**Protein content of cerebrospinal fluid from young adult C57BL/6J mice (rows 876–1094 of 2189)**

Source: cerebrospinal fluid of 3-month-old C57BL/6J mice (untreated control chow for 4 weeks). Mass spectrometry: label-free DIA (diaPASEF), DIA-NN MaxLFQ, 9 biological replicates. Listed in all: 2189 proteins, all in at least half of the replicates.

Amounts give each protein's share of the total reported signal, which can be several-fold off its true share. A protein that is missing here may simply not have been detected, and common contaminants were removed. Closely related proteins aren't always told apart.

| rank | symbol | description | abundance (ppm) |
| --- | --- | --- | --- |
| 876 | Slitrk5 | SLIT and NTRK-like protein 5 | 80 |
| 877 | Nrn1l | Neuritin-like protein | 80 |
| 878 | Ppt1 | Palmitoyl-protein thioesterase 1 | 80 |
| 879 | Tfrc | Transferrin receptor protein 1 | 79 |
| 880 | F13b | Coagulation factor XIII B chain | 79 |
| 881 | Slc3a2 | Amino acid transporter heavy chain SLC3A2 | 79 |
| 882 | Ighv5-15 | Immunoglobulin heavy variable 5-15 | 79 |
| 883 | Creld2 | Protein disulfide isomerase Creld2 | 79 |
| 884 | Tpm4 | Tropomyosin alpha-4 chain | 79 |
| 885 | Abtb1 | Ankyrin repeat and BTB/POZ domain-containing protein 1 | 79 |
| 886 | Fgfr2 | Fibroblast growth factor receptor 2 | 78 |
| 887 | Ighv6-3 | Immunoglobulin heavy variable 6-3 | 78 |
| 888 | Pomgnt1 | Protein O-linked-mannose beta-1,2-N-acetylglucosaminyltransferase 1 | 78 |
| 889 | Spr | Sepiapterin reductase | 78 |
| 890 | Speg | Striated muscle-specific serine/threonine-protein kinase | 77 |
| 891 | Cd109 | CD109 antigen | 77 |
| 892 | Chst15 | Carbohydrate sulfotransferase 15 | 77 |
| 893 | Art3 | Ecto-ADP-ribosyltransferase 3 | 77 |
| 894 | Caly | Neuron-specific vesicular protein calcyon | 76 |
| 895 | C4bpa | C4b-binding protein | 76 |
| 896 | Col5a1 | Collagen alpha-1(V) chain | 75 |
| 897 | Adamtsl4 | ADAMTS-like protein 4 | 75 |
| 898 | Atp1a1 | Sodium/potassium-transporting ATPase subunit alpha-1 | 75 |
| 899 | Apcs | Serum amyloid P-component | 75 |
| 900 | Sncb | Beta-synuclein | 75 |
| 901 | Apom | Apolipoprotein M | 75 |
| 902 | Manba | Beta-mannosidase | 75 |
| 903 | Akr1b10 | Aldo-keto reductase family 1, member B10 (aldose reductase) | 75 |
| 904 | Cfhr1 | Complement factor H-related 1 | 75 |
| 905 | Sord | Sorbitol dehydrogenase | 75 |
| 906 | Pgp | Glycerol-3-phosphate phosphatase | 74 |
| 907 | Hspa1l | Heat shock 70 kDa protein 1-like | 74 |
| 908 | Gpc5 | Glypican-5 | 74 |
| 909 | Dlst | Dihydrolipoyllysine-residue succinyltransferase component of 2-oxoglutarate dehydrogenase complex, mitochondrial | 74 |
| 910 | Proc | Vitamin K-dependent protein C | 73 |
| 911 | Psma4 | Proteasome subunit alpha type-4 | 73 |
| 912 | Hnrnpd | Heterogeneous nuclear ribonucleoprotein D0 | 73 |
| 913 | Hspa1b/Hspa1a | Heat shock 70 kDa protein 1B | 73 |
| 914 | Dtd1 | D-aminoacyl-tRNA deacylase 1 | 73 |
| 915 | Slc39a10 | Zinc transporter ZIP10 | 73 |
| 916 | Actn4 | Alpha-actinin-4 | 73 |
| 917 | Cdh15 | Cadherin-15 | 73 |
| 918 | Clta | Clathrin light chain A | 73 |
| 919 | Clic4 | Chloride intracellular channel protein 4 | 73 |
| 920 | Igkv8-28 | Immunoglobulin kappa variable 8-28 | 73 |
| 921 | Pygb | Glycogen phosphorylase, brain form | 73 |
| 922 | Fscn1 | Fascin | 73 |
| 923 | Lta4h | Leukotriene A-4 hydrolase | 73 |
| 924 | Ccer2 | Coiled-coil glutamate-rich protein 2 | 72 |
| 925 | Rps8 | Small ribosomal subunit protein eS8 | 72 |
| 926 | Fcn1 | Ficolin-1 | 72 |
| 927 | Entpd6 | Ectonucleoside triphosphate diphosphohydrolase 6 | 72 |
| 928 | Hdhd2 | Haloacid dehalogenase-like hydrolase domain-containing protein 2 | 72 |
| 929 | Siglech | Sialic acid binding Ig-like lectin H | 72 |
| 930 | Pcdh17 | Protocadherin 17 | 72 |
| 931 | Rbm3 | RNA-binding protein 3 | 72 |
| 932 | Pdxp | Chronophin | 72 |
| 933 | Rab14 | Ras-related protein Rab-14 | 72 |
| 934 | Col6a3 | Collagen, type VI, alpha 3 | 72 |
| 935 | Hnrnpu | Heterogeneous nuclear ribonucleoprotein U | 72 |
| 936 | Mmrn2 | Multimerin-2 | 71 |
| 937 | Rpl18 | Large ribosomal subunit protein eL18 | 71 |
| 938 | Masp1 | Mannan-binding lectin serine protease 1 | 71 |
| 939 | Capzb | F-actin-capping protein subunit beta | 71 |
| 940 | Otub1 | Ubiquitin thioesterase OTUB1 | 71 |
| 941 | Cd5l | CD5 antigen-like | 71 |
| 942 | Col15a1 | Collagen alpha-1(XV) chain | 71 |
| 943 | Igkv9-124 | Immunoglobulin kappa chain variable 9-124 | 71 |
| 944 | Amy2a5 | Pancreatic alpha-amylase 2a5 | 71 |
| 945 | Wfdc1 | WAP four-disulfide core domain protein 1 | 71 |
| 946 | Cltc | Clathrin heavy chain 1 | 70 |
| 947 | Tnxb | Tenascin XB | 70 |
| 948 | Dcc | Netrin receptor DCC | 70 |
| 949 | Hprt1 | Hypoxanthine-guanine phosphoribosyltransferase | 70 |
| 950 | Igkv4-57 | Immunoglobulin kappa variable 4-57 | 69 |
| 951 | Spink1 | Serine protease inhibitor Kazal-type 1 | 69 |
| 952 | Klk8 | Kallikrein-8 | 69 |
| 953 | Tmem132d | Transmembrane protein 132D | 69 |
| 954 | Galnt15 | Polypeptide N-acetylgalactosaminyltransferase 15 | 69 |
| 955 | Igsf21 | Immunoglobulin superfamily member 21 | 69 |
| 956 | Set | Protein SET | 69 |
| 957 | Acp2 | Lysosomal acid phosphatase | 69 |
| 958 | Hmgn2 | Non-histone chromosomal protein HMG-17 | 68 |
| 959 | Faim2 | Protein lifeguard 2 | 68 |
| 960 | Gcnt2 | N-acetyllactosaminide beta-1,6-N-acetylglucosaminyl-transferase | 68 |
| 961 | Epha7 | Ephrin type-A receptor 7 | 68 |
| 962 | Ube2l3 | Ubiquitin-conjugating enzyme E2 L3 | 68 |
| 963 | Pdcd5 | Programmed cell death protein 5 | 68 |
| 964 | Eml2 | Echinoderm microtubule-associated protein-like 2 | 67 |
| 965 | Jup | Junction plakoglobin | 67 |
| 966 | Mog | Myelin-oligodendrocyte glycoprotein | 67 |
| 967 | Nudt3 | Diphosphoinositol polyphosphate phosphohydrolase 1 | 67 |
| 968 | Fubp1 | Far upstream element-binding protein 1 | 67 |
| 969 | Myl6 | Myosin light polypeptide 6 | 67 |
| 970 | Atp1b1 | Sodium/potassium-transporting ATPase subunit beta-1 | 67 |
| 971 | Vnn1 | Pantetheinase | 66 |
| 972 | Pgls | 6-phosphogluconolactonase | 66 |
| 973 | Tgfbr1 | TGF-beta receptor type-1 | 66 |
| 974 | Nherf1 | Na(+)/H(+) exchange regulatory cofactor NHE-RF1 | 66 |
| 975 | Capza2 | F-actin-capping protein subunit alpha-2 | 66 |
| 976 | Fus | RNA-binding protein FUS | 66 |
| 977 | Calu | Calumenin | 66 |
| 978 | Galnt2 | Polypeptide N-acetylgalactosaminyltransferase 2 | 66 |
| 979 | Ighv1-47 | Immunoglobulin heavy variable 1-47 | 65 |
| 980 | Tubb2a | Tubulin beta-2A chain | 65 |
| 981 | Cycs | Cytochrome c, somatic | 65 |
| 982 | Ddah2 | Putative hydrolase DDAH2 | 65 |
| 983 | Saa4 | Serum amyloid A-4 protein | 65 |
| 984 | Lgi3 | Leucine-rich repeat LGI family member 3 | 65 |
| 985 | Sdcbp | Syntenin-1 | 65 |
| 986 | Mrc1 | Macrophage mannose receptor 1 | 64 |
| 987 | Tnc | Tenascin | 64 |
| 988 | Ighv1-76 | Immunoglobulin heavy variable 1-76 | 64 |
| 989 | Thbs2 | Thrombospondin-2 | 64 |
| 990 | Pcdhga12 | Protocadherin gamma A12 | 64 |
| 991 | Hspa4 | Heat shock 70 kDa protein 4 | 64 |
| 992 | Fuca2 | Plasma alpha-L-fucosidase | 63 |
| 993 | Man2a1 | Alpha-mannosidase 2 | 63 |
| 994 | Me1 | NADP-dependent malic enzyme | 63 |
| 995 | Ncl | Nucleolin | 63 |
| 996 | Rack1 | Small ribosomal subunit protein RACK1 | 63 |
| 997 | Glod4 | Glyoxalase domain-containing protein 4 | 63 |
| 998 | Tnfrsf1a | Tumor necrosis factor receptor superfamily member 1A | 63 |
| 999 | Cxadr | Coxsackievirus and adenovirus receptor homolog | 63 |
| 1000 | Pcdh10 | Protocadherin 10 | 63 |
| 1001 | Vwc2 | Brorin | 63 |
| 1002 | Fkbp3 | Peptidyl-prolyl cis-trans isomerase FKBP3 | 63 |
| 1003 | Vldlr | Very low-density lipoprotein receptor | 63 |
| 1004 | Smpd1 | Sphingomyelin phosphodiesterase | 62 |
| 1005 | Cspg4 | Chondroitin sulfate proteoglycan 4 | 62 |
| 1006 | Rnpep | Aminopeptidase B | 62 |
| 1007 | Hbb-y | Hemoglobin subunit epsilon-Y2 | 62 |
| 1008 | Itpa | Inosine triphosphate pyrophosphatase | 62 |
| 1009 | Tfpi | Tissue factor pathway inhibitor | 62 |
| 1010 | Mcam | Cell surface glycoprotein MUC18 | 62 |
| 1011 | Trem2 | Triggering receptor expressed on myeloid cells 2 | 62 |
| 1012 | Rpl11 | Large ribosomal subunit protein uL5 | 61 |
| 1013 | Twsg1 | Twisted gastrulation protein homolog 1 | 61 |
| 1014 | Anxa2 | Annexin A2 | 61 |
| 1015 | Habp2 | Factor VII-activating protease | 61 |
| 1016 | Rps6 | Small ribosomal subunit protein eS6 | 61 |
| 1017 | Thbs1 | Thrombospondin-1 | 61 |
| 1018 | Hdgf | Hepatoma-derived growth factor | 61 |
| 1019 | Hamp | Hepcidin | 60 |
| 1020 | Pdcd6ip | Programmed cell death 6-interacting protein | 60 |
| 1021 | Tagln3 | Transgelin-3 | 60 |
| 1022 | Mfap5 | Microfibrillar-associated protein 5 | 60 |
| 1023 | Igkv13-84 | Immunoglobulin kappa chain variable 13-84 | 60 |
| 1024 | Adgrf5 | Adhesion G protein-coupled receptor F5 | 60 |
| 1025 | Hspd1 | 60 kDa heat shock protein, mitochondrial | 60 |
| 1026 | Vwf | von Willebrand factor | 60 |
| 1027 | BC048507 | Dynein light chain | 60 |
| 1028 | Syt7 | Synaptotagmin-7 | 60 |
| 1029 | Golim4 | Golgi integral membrane protein 4 | 60 |
| 1030 | Czib | CXXC motif containing zinc binding protein | 60 |
| 1031 | Atp1b2 | Sodium/potassium-transporting ATPase subunit beta-2 | 59 |
| 1032 | Fbn1 | Fibrillin-1 | 59 |
| 1033 | Arpp19 | cAMP-regulated phosphoprotein 19 | 59 |
| 1034 | C1qtnf4 | Complement C1q tumor necrosis factor-related protein 4 | 59 |
| 1035 | Cthrc1 | Collagen triple helix repeat-containing protein 1 | 58 |
| 1036 | Tmeff1 | Tomoregulin-1 | 58 |
| 1037 | Cstb | Cystatin-B | 58 |
| 1038 | Adgrb3 | Adhesion G protein-coupled receptor B3 | 58 |
| 1039 | Metrnl | Meteorin-like protein | 58 |
| 1040 | Cd47 | Leukocyte surface antigen CD47 | 58 |
| 1041 | Vamp3 | Vesicle-associated membrane protein 3 | 58 |
| 1042 | Plod3 | Multifunctional procollagen lysine hydroxylase and glycosyltransferase LH3 | 58 |
| 1043 | Rpl15 | Large ribosomal subunit protein eL15 | 58 |
| 1044 | Ecm2 | Extracellular matrix protein 2 | 58 |
| 1045 | Hnrnpab | Heterogeneous nuclear ribonucleoprotein A/B | 57 |
| 1046 | Dpp3 | Dipeptidyl peptidase 3 | 57 |
| 1047 | Ptgr2 | Prostaglandin reductase 2 | 57 |
| 1048 | Lgals7 | Galectin-7 | 57 |
| 1049 | Kit | Mast/stem cell growth factor receptor Kit | 57 |
| 1050 | Rps3a | Small ribosomal subunit protein eS1 | 57 |
| 1051 | Psma6 | Proteasome subunit alpha type-6 | 57 |
| 1052 | Pdia4 | Protein disulfide-isomerase A4 | 57 |
| 1053 | Smoc1 | SPARC-related modular calcium-binding protein 1 | 57 |
| 1054 | Rps21 | Small ribosomal subunit protein eS21 | 57 |
| 1055 | Axl | Tyrosine-protein kinase receptor UFO | 57 |
| 1056 | Nampt | Nicotinamide phosphoribosyltransferase | 57 |
| 1057 | Aspa | Aspartoacylase | 56 |
| 1058 | Rpl17 | Large ribosomal subunit protein uL22 | 56 |
| 1059 | Adam11 | Disintegrin and metalloproteinase domain-containing protein 11 | 56 |
| 1060 | Wbp2 | WW domain-binding protein 2 | 56 |
| 1061 | Nxph4 | Neurexophilin | 56 |
| 1062 | Pthlh | Parathyroid hormone-related protein | 56 |
| 1063 | Tmeff2 | Tomoregulin-2 | 56 |
| 1064 | Msln | Mesothelin | 56 |
| 1065 | H2-Q4 | Histocompatibility 2, Q region locus 4 | 56 |
| 1066 | Ddr1 | Epithelial discoidin domain-containing receptor 1 | 56 |
| 1067 | Pafah1b2 | Platelet-activating factor acetylhydrolase IB subunit alpha2 | 56 |
| 1068 | Lxn | Latexin | 55 |
| 1069 | Cltb | Clathrin light chain B | 55 |
| 1070 | Galnt18 | Polypeptide N-acetylgalactosaminyltransferase 18 | 55 |
| 1071 | Uchl3 | Ubiquitin carboxyl-terminal hydrolase isozyme L3 | 55 |
| 1072 | Cd34 | Hematopoietic progenitor cell antigen CD34 | 55 |
| 1073 | Crabp2 | Cellular retinoic acid-binding protein 2 | 55 |
| 1074 | Tmed7 | Transmembrane p24 trafficking protein 7 | 55 |
| 1075 | Ppp2r1a | Serine/threonine-protein phosphatase 2A 65 kDa regulatory subunit A alpha isoform | 55 |
| 1076 | Rpl23a | Large ribosomal subunit protein uL23 | 55 |
| 1077 | Cd84 | SLAM family member 5 | 55 |
| 1078 | Rps25 | Small ribosomal subunit protein eS25 | 55 |
| 1079 | Bmp6 | Bone morphogenetic protein 6 | 55 |
| 1080 | Rps16 | Small ribosomal subunit protein uS9 | 55 |
| 1081 | Rps3 | Small ribosomal subunit protein uS3 | 54 |
| 1082 | Adgrb1 | Adhesion G protein-coupled receptor B1 | 54 |
| 1083 | Cbr1 | Carbonyl reductase [NADPH] 1 | 54 |
| 1084 | Icam5 | Intercellular adhesion molecule 5 | 54 |
| 1085 | Eef1g | Elongation factor 1-gamma | 54 |
| 1086 | Crym | Ketimine reductase mu-crystallin | 54 |
| 1087 | Slc1a2 | Excitatory amino acid transporter 2 | 54 |
| 1088 | Tafa1 | Chemokine-like protein TAFA-1 | 54 |
| 1089 | B4galt1 | Beta-1,4-galactosyltransferase 1 | 53 |
| 1090 | Sptbn1 | Spectrin beta chain, non-erythrocytic 1 | 53 |
| 1091 | P01630 | Ig kappa chain V-II region 7S34.1 | 53 |
| 1092 | Pcbp1 | Poly(rC)-binding protein 1 | 53 |
| 1093 | Mdga1 | MAM domain-containing glycosylphosphatidylinositol anchor protein 1 | 53 |
| 1094 | Dmkn | Dermokine | 53 |